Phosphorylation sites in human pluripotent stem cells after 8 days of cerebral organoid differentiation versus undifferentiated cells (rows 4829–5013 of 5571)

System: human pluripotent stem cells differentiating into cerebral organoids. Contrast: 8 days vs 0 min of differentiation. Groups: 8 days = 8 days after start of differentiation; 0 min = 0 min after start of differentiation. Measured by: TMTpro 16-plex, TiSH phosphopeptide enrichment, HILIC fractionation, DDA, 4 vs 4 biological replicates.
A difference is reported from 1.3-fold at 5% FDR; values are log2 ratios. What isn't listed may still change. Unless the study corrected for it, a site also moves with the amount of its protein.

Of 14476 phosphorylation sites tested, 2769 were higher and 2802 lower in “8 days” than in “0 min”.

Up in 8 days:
ADD1 S586 – Alpha-adducin [P35611] | +0.5, 4/4 agree
HNRNPH1 S104 – Heterogeneous nuclear ribonucleoprotein H [P31943] | +0.5, 4/4 agree
SCAF1 S719 – Splicing factor, arginine/serine-rich 19 [Q9H7N4] | +0.5, 4/4 agree
BRD2 S298 – Bromodomain-containing protein 2 [P25440] | +0.5, 4/4 agree
DAB2 S401 – Disabled homolog 2 [P98082] | +0.5, 4/4 agree
YTHDC1 S515 – YTH domain-containing protein 1 [Q96MU7] | +0.5, 4/4 agree
PHLDB2 T898 – Pleckstrin homology-like domain family B member 2 [Q86SQ0] | +0.5, 4/4 agree
CA14 S325 – Carbonic anhydrase 14 [Q9ULX7] | +0.5, 4/4 agree
MEX3A S428 – RNA-binding protein MEX3A [A1L020] | +0.5, 4/4 agree
LMNB1 T575 – Lamin-B1 [P20700] | +0.5, 4/4 agree
DIXDC1 S261 – Dixin [Q155Q3] | +0.5, 3/3 agree
HOOK3 S238 – Protein Hook homolog 3 [Q86VS8] | +0.5, 4/4 agree
SAMD1 T107 – Sterile alpha motif domain-containing protein 1 [Q6SPF0] | +0.5, 4/4 agree
ELMSAN1 S923 – ELM2 and SANT domain-containing protein 1 [A0A0A0MSU2] | +0.5, 3/3 agree
KMT2D S4849 – Histone-lysine N-methyltransferase 2D [O14686] | +0.5, 4/4 agree
ZNF608 S964 – Zinc finger protein 608 [Q9ULD9] | +0.5, 4/4 agree
MYL12A T18 – Myosin regulatory light chain 12A [P19105] | +0.5, 4/4 agree
GLTSCR1 S1361 – Glioma tumor suppressor candidate region gene 1 protein [A0A087WWH3] | +0.5, 4/4 agree
DCAF8 S99 – DDB1- and CUL4-associated factor 8 [Q5TAQ9] | +0.5, 4/4 agree
SETD5 S1233 – SET domain-containing protein 5 [Q9C0A6] | +0.5, 4/4 agree
USP6NL S396 – USP6 N-terminal-like protein [Q92738] | +0.5, 4/4 agree
RERE S613 – Arginine-glutamic acid dipeptide repeats protein [Q9P2R6] | +0.5, 4/4 agree
RNF169 T554 – E3 ubiquitin-protein ligase RNF169 [Q8NCN4] | +0.5, 3/3 agree
CENPC S225 – Centromere protein C [Q03188] | +0.5, 4/4 agree
MCM2 S41 – DNA replication licensing factor MCM2 [P49736] | +0.5, 4/4 agree
NES T393 – Nestin [P48681] | +0.5, 4/4 agree
NUCKS1 S214 – Nuclear ubiquitous casein and cyclin-dependent kinase substrate 1 [Q9H1E3] | +0.5, 4/4 agree
ARFGAP2 S368 – ADP-ribosylation factor GTPase-activating protein 2 [Q8N6H7] | +0.5, 4/4 agree
BIVM-ERCC5 S566 – DNA repair protein complementing XP-G cells [A0A1W2PS85] | +0.5, 4/4 agree
CLUAP1 S409 – Clusterin-associated protein 1 [Q96AJ1] | +0.5, 4/4 agree
GPALPP1 S105 – GPALPP motifs-containing protein 1 [Q8IXQ4] | +0.5, 4/4 agree
DBN1 S381 – Drebrin [Q16643] | +0.5, 4/4 agree
METTL22 S132 – Methyltransferase-like protein 22 [Q9BUU2] | +0.5, 3/3 agree
KCTD1 S12 – BTB/POZ domain-containing protein KCTD1 [Q719H9] | +0.5, 4/4 agree
FOXK2 S428 – Forkhead box protein K2 [Q01167] | +0.5, 4/4 agree
FNBP4 S499 – Formin-binding protein 4 [Q8N3X1] | +0.5, 4/4 agree
MAP1A T504 – Microtubule-associated protein 1A [P78559] | +0.5, 3/3 agree
TBC1D9B S995 – TBC1 domain family member 9B [Q66K14] | +0.5, 3/3 agree
TTC7A T653 – Tetratricopeptide repeat protein 7A [Q9ULT0] | +0.5, 3/3 agree
RBBP6 S1328 – E3 ubiquitin-protein ligase RBBP6 [Q7Z6E9] | +0.5, 4/4 agree
OSBPL6 S9 – Oxysterol-binding protein-related protein 6 [Q9BZF3] | +0.5, 4/4 agree
GPRIN1 T618 – G protein-regulated inducer of neurite outgrowth 1 [Q7Z2K8] | +0.5, 3/3 agree
ZNF609 S576 – Zinc finger protein 609 [O15014] | +0.5, 4/4 agree
LARP4B S601 – La-related protein 4B [Q92615] | +0.5, 4/4 agree
PRKDC S893 – DNA-dependent protein kinase catalytic subunit [P78527] | +0.5, 3/3 agree
H1-2 T146 – Histone H1.2 [P16403] | +0.5, 4/4 agree
RING1 S38 – E3 ubiquitin-protein ligase RING1 [Q06587] | +0.5, 3/3 agree
PHLDB1 S419 – Pleckstrin homology-like domain family B member 1 [Q86UU1] | +0.5, 4/4 agree
TASOR S927 – Protein TASOR [Q9UK61] | +0.5, 4/4 agree
WIPF2 S385 – WAS/WASL-interacting protein family member 2 [Q8TF74] | +0.5, 3/3 agree
CHAMP1 S275 – Chromosome alignment-maintaining phosphoprotein 1 [Q96JM3] | +0.5, 4/4 agree
CASP3 S7 – Caspase-3 [P42574] | +0.5, 3/3 agree
KHSRP S480 – Far upstream element-binding protein 2 [Q92945] | +0.5, 4/4 agree
H2BC5 S113 – Histone H2B type 1-D [P58876] | +0.5, 4/4 agree
OTX2 S282 – Homeobox protein OTX2 [P32243] | +0.5, 3/3 agree
ARHGAP39 S123 – Rho GTPase-activating protein 39 [Q9C0H5] | +0.5, 3/3 agree
EIF4G3 S495 – Eukaryotic translation initiation factor 4 gamma 3 [O43432] | +0.5, 4/4 agree
MYLK S365 – Myosin light chain kinase, smooth muscle [Q15746] | +0.5, 4/4 agree
PHF2 S1059 – Lysine-specific demethylase PHF2 [O75151] | +0.5, 3/3 agree
ZNF462 S1090 – Zinc finger protein 462 [Q96JM2] | +0.5, 4/4 agree
SSH2 S1259 – Protein phosphatase Slingshot homolog 2 [Q76I76] | +0.5, 4/4 agree
EXOC1 S473 – Exocyst complex component 1 [Q9NV70] | +0.5, 4/4 agree
SAFB S234 – Scaffold attachment factor B1 [Q15424] | +0.5, 4/4 agree
TOP2B S1466 – DNA topoisomerase 2-beta [Q02880] | +0.5, 4/4 agree
CUL3 S737 – Cullin-3 [Q13618] | +0.5, 3/3 agree
PNISR S728 – Arginine/serine-rich protein PNISR [Q8TF01] | +0.5, 3/3 agree
AMBRA1 S1205 – Activating molecule in BECN1-regulated autophagy protein 1 [Q9C0C7] | +0.5, 3/3 agree
MYO9A S1299 – Unconventional myosin-IXa [B2RTY4] | +0.5, 4/4 agree
PLPP6 S63 – Polyisoprenoid diphosphate/phosphate phosphohydrolase PLPP6 [Q8IY26] | +0.5, 4/4 agree
TRIM28 T541 – Transcription intermediary factor 1-beta [Q13263] | +0.5, 4/4 agree
RPRD2 T482 – Regulation of nuclear pre-mRNA domain-containing protein 2 [Q5VT52] | +0.5, 4/4 agree
TRA2B T201 – Transformer-2 protein homolog beta [P62995] | +0.5, 4/4 agree
ARHGEF7 S518 – Rho guanine nucleotide exchange factor 7 [Q14155] | +0.5, 4/4 agree
RSRC2 S4 – Arginine/serine-rich coiled-coil protein 2 [Q7L4I2] | +0.5, 4/4 agree
MAP4 T521 – Microtubule-associated protein [P27816] | +0.5, 4/4 agree
SMG9 T56 – Nonsense-mediated mRNA decay factor SMG9 [Q9H0W8] | +0.5, 4/4 agree
NOTCH2 S1804 – Neurogenic locus notch homolog protein 2 [Q04721] | +0.5, 3/3 agree
DOCK7 S900 – Dedicator of cytokinesis protein 7 [Q96N67] | +0.5, 4/4 agree
OXSR1 S339 – Serine/threonine-protein kinase OSR1 [O95747] | +0.5, 4/4 agree
EMSY S173 – BRCA2-interacting transcriptional repressor EMSY [Q7Z589] | +0.5, 4/4 agree
MICAL3 S1371 – [F-actin]-monooxygenase MICAL3 [Q7RTP6] | +0.5, 3/3 agree
KIAA1217 S361 – Sickle tail protein homolog [Q5T5P2] | +0.5, 4/4 agree
SRSF8 S26 – Serine/arginine-rich splicing factor 8 [Q9BRL6] | +0.5, 3/3 agree
WWC2 S985 – Protein WWC2 [Q6AWC2] | +0.5, 3/3 agree
MATR3 S164 – Matrin-3 [P43243] | +0.5, 4/4 agree
CROCC S462 – Rootletin [Q5TZA2] | +0.5, 3/3 agree
GLYR1 S113 – Cytokine-like nuclear factor N-PAC [Q49A26] | +0.4, 4/4 agree
RBM15B S562 – Putative RNA-binding protein 15B [Q8NDT2] | +0.4, 4/4 agree
SMARCC1 T368 – SWI/SNF complex subunit SMARCC1 [Q92922] | +0.4, 3/3 agree
PDS5B S1259 – Sister chromatid cohesion protein PDS5 homolog B [Q9NTI5] | +0.4, 4/4 agree
ARK2N S145 – Protein ARK2N [Q96B23] | +0.4, 4/4 agree
KLC4 S590 – Kinesin light chain 4 [Q9NSK0] | +0.4, 4/4 agree
C7orf43 S225 – Trafficking protein particle complex subunit 14 [B3KNS5] | +0.4, 3/3 agree

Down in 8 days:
MDN1 S4752 – Midasin [Q9NU22] | -0.5, 4/4 agree
TCF20 S538 – Transcription factor 20 [Q9UGU0] | -0.5, 3/3 agree
FSD1 S494 – Fibronectin type III and SPRY domain-containing protein 1 [Q9BTV5] | -0.5, 4/4 agree
CCDC14 S798 – Coiled-coil domain-containing protein 14 [Q49A88] | -0.5, 4/4 agree
ELAC2 S199 – Zinc phosphodiesterase ELAC protein 2 [Q9BQ52] | -0.5, 4/4 agree
JMJD1C S138 – Probable JmjC domain-containing histone demethylation protein 2C [A0A1W2PNZ9] | -0.5, 4/4 agree
INCENP T239 – Inner centromere protein [Q9NQS7] | -0.5, 4/4 agree
CTTNBP2 S557 – Cortactin-binding protein 2 [Q8WZ74] | -0.5, 4/4 agree
HSP90AB1 S532 – Heat shock protein HSP 90-beta [P08238] | -0.5, 4/4 agree
ERCC6L S820 – DNA excision repair protein ERCC-6-like [Q2NKX8] | -0.5, 4/4 agree
CLINT1 S227 – Clathrin interactor 1 [Q14677] | -0.5, 4/4 agree
ZNF106 S893 – Zinc finger protein 106 [Q9H2Y7] | -0.5, 4/4 agree
TGS1 S412 – Trimethylguanosine synthase [Q96RS0] | -0.5, 3/3 agree
PTPN12 S517 – Tyrosine-protein phosphatase non-receptor type 12 [Q05209] | -0.5, 4/4 agree
AHCTF1 S1232 – Protein ELYS [Q8WYP5] | -0.5, 4/4 agree
GIGYF1 S24 – GRB10-interacting GYF protein 1 [O75420] | -0.5, 4/4 agree
SLC4A2 S173 – Anion exchange protein 2 [P04920] | -0.5, 4/4 agree
KCTD8 S410 – BTB/POZ domain-containing protein KCTD8 [Q6ZWB6] | -0.5, 3/3 agree
NUCKS1 S181 – Nuclear ubiquitous casein and cyclin-dependent kinase substrate 1 [Q9H1E3] | -0.5, 4/4 agree
ERBB2 T701 – Receptor tyrosine-protein kinase erbB-2 [P04626] | -0.5, 4/4 agree
SRRM1 S431 – Serine/arginine repetitive matrix protein 1 [Q8IYB3] | -0.5, 4/4 agree
PHF20 S519 – PHD finger protein 20 [Q9BVI0] | -0.5, 4/4 agree
SDAD1 S585 – Protein SDA1 homolog [Q9NVU7] | -0.5, 4/4 agree
NASP S408 – Nuclear autoantigenic sperm protein [P49321] | -0.5, 4/4 agree
LRCH3 S516 – DISP complex protein LRCH3 [Q96II8] | -0.5, 4/4 agree
GLYR1 S148 – Cytokine-like nuclear factor N-PAC [Q49A26] | -0.5, 4/4 agree
LIMCH1 S973 – LIM and calponin homology domains-containing protein 1 [Q9UPQ0] | -0.5, 4/4 agree
TRMT44 S78 – Probable tRNA (uracil-O(2)-)-methyltransferase [Q8IYL2] | -0.5, 4/4 agree
CAMSAP3 S1048 – Calmodulin-regulated spectrin-associated protein 3 [Q9P1Y5] | -0.5, 3/3 agree
ZMYND8 T541 – MYND-type zinc finger-containing chromatin reader ZMYND8 [Q9ULU4] | -0.5, 3/3 agree
ADNP2 T866 – Activity-dependent neuroprotector homeobox protein 2 [Q6IQ32] | -0.5, 4/4 agree
CCDC117 S53 – Coiled-coil domain-containing protein 117 [Q8IWD4] | -0.5, 4/4 agree
JMJD1C S1807 – Probable JmjC domain-containing histone demethylation protein 2C [A0A1W2PNZ9] | -0.5, 4/4 agree
NUP153 S320 – Nuclear pore complex protein Nup153 [P49790] | -0.5, 4/4 agree
PLEKHG3 S1000 – Pleckstrin homology domain-containing family G member 3 [A1L390] | -0.5, 3/3 agree
RACGAP1 S628 – Rac GTPase-activating protein 1 [Q9H0H5] | -0.5, 4/4 agree
LSR S464 – Lipolysis-stimulated lipoprotein receptor [Q86X29] | -0.5, 4/4 agree
MSH6 S41 – DNA mismatch repair protein Msh6 [P52701] | -0.5, 4/4 agree
SPAG9 S109 – C-Jun-amino-terminal kinase-interacting protein 4 [O60271] | -0.5, 3/3 agree
BCL9L S118 – B-cell CLL/lymphoma 9-like protein [Q86UU0] | -0.5, 4/4 agree
SLC4A1AP S28 – Kanadaptin [Q9BWU0] | -0.5, 4/4 agree
SIRT1 T719 – NAD-dependent protein deacetylase sirtuin-1 [Q96EB6] | -0.5, 3/3 agree
RBM34 S28 – RNA-binding protein 34 [P42696] | -0.5, 4/4 agree
TCOF1 S375 – Treacle protein [Q13428] | -0.5, 4/4 agree
MORC2 S743 – ATPase MORC2 [Q9Y6X9] | -0.5, 4/4 agree
PPP4R2 T173 – Serine/threonine-protein phosphatase 4 regulatory subunit 2 [Q9NY27] | -0.5, 4/4 agree
CDK12 T514 – Cyclin-dependent kinase 12 [Q9NYV4] | -0.5, 4/4 agree
HSD17B4 T265 – Peroxisomal multifunctional enzyme type 2 [P51659] | -0.5, 3/3 agree
MBD3 S37 – Methyl-CpG-binding domain protein 3 [O95983] | -0.5, 4/4 agree
NET1 S131 – Neuroepithelial cell-transforming gene 1 protein [Q7Z628] | -0.5, 4/4 agree
SMARCA4 S1417 – SWI/SNF-related matrix-associated actin-dependent regulator of chromatin subfamily A member 4 [P51532] | -0.5, 4/4 agree
WNK3 S47 – Serine/threonine-protein kinase WNK3 [A0A087WYK2] | -0.5, 3/3 agree
LRBA S1767 – Lipopolysaccharide-responsive and beige-like anchor protein [P50851] | -0.5, 4/4 agree
PUM1 T112 – Pumilio homolog 1 [Q14671] | -0.5, 4/4 agree
AFDN T566 – Afadin [P55196] | -0.5, 4/4 agree
JMJD1C S135 – Probable JmjC domain-containing histone demethylation protein 2C [A0A1W2PNZ9] | -0.5, 4/4 agree
PHIP S692 – PH-interacting protein [Q8WWQ0] | -0.5, 4/4 agree
SH3BP4 S122 – SH3 domain-binding protein 4 [Q9P0V3] | -0.5, 3/3 agree
DNMT1 S143 – DNA (cytosine-5)-methyltransferase 1 [P26358] | -0.5, 4/4 agree
NUFIP2 S212 – FMR1-interacting protein NUFIP2 [Q7Z417] | -0.5, 4/4 agree
RPAP3 S481 – RNA polymerase II-associated protein 3 [Q9H6T3] | -0.5, 3/3 agree
SRRM2 S486 – Serine/arginine repetitive matrix protein 2 [Q9UQ35] | -0.5, 4/4 agree
CCAR2 S124 – Cell cycle and apoptosis regulator protein 2 [Q8N163] | -0.5, 4/4 agree
PTTG1 S165 – Securin [O95997] | -0.5, 4/4 agree
SF1 S80 – Splicing factor 1 [Q15637] | -0.5, 4/4 agree
GGT7 S83 – Glutathione hydrolase 7 [Q9UJ14] | -0.5, 3/3 agree
PYM1 T112 – Partner of Y14 and mago [Q9BRP8] | -0.5, 3/3 agree
MKI67 T1327 – Proliferation marker protein Ki-67 [P46013] | -0.5, 4/4 agree
DNTTIP2 S74 – Deoxynucleotidyltransferase terminal-interacting protein 2 [Q5QJE6] | -0.5, 3/3 agree
ANKRD11 S153 – Ankyrin repeat domain-containing protein 11 [Q6UB99] | -0.5, 4/4 agree
TPD52L2 S12 – Tumor protein D54 [O43399] | -0.5, 4/4 agree
UNG S64 – Uracil-DNA glycosylase [P13051] | -0.5, 4/4 agree
NCL T367 – Nucleolin [P19338] | -0.5, 3/3 agree
ZC3H13 S64 – Zinc finger CCCH domain-containing protein 13 [Q5T200] | -0.4, 4/4 agree
SRRM2 S455 – Serine/arginine repetitive matrix protein 2 [Q9UQ35] | -0.4, 4/4 agree
KAT6A T1144 – Histone acetyltransferase KAT6A [Q92794] | -0.4, 4/4 agree
WASHC2A S333 – WASH complex subunit 2A [Q641Q2] | -0.4, 4/4 agree
RRP12 T88 – RRP12-like protein [Q5JTH9] | -0.4, 4/4 agree
ACIN1 S410 – Apoptotic chromatin condensation inducer in the nucleus [Q9UKV3] | -0.4, 4/4 agree
EPHB4 T976 – Ephrin type-B receptor 4 [P54760] | -0.4, 3/3 agree
MKI67 T1923 – Proliferation marker protein Ki-67 [P46013] | -0.4, 4/4 agree
NOP56 S569 – Nucleolar protein 56 [O00567] | -0.4, 3/3 agree
TFAP2C S236 – Transcription factor AP-2 gamma [Q92754] | -0.4, 3/3 agree
RIF1 S2393 – Telomere-associated protein RIF1 [Q5UIP0] | -0.4, 4/4 agree
APIP S84 – Methylthioribulose-1-phosphate dehydratase [Q96GX9] | -0.4, 3/3 agree
ZNF106 S1279 – Zinc finger protein 106 [Q9H2Y7] | -0.4, 4/4 agree
PRICKLE1 S624 – Prickle-like protein 1 [Q96MT3] | -0.4, 4/4 agree
PLEKHA5 S607 – Pleckstrin homology domain-containing family A member 5 [Q9HAU0] | -0.4, 4/4 agree
PCDH7 S664 – Protocadherin-7 [H0YAH0] | -0.4, 3/3 agree
SPTBN1 S2106 – Spectrin beta chain, non-erythrocytic 1 [Q01082] | -0.4, 2/2 agree
ARHGEF1 S14 – Rho guanine nucleotide exchange factor 1 [Q92888] | -0.4, 4/4 agree
NASP S321 – Nuclear autoantigenic sperm protein [P49321] | -0.4, 4/4 agree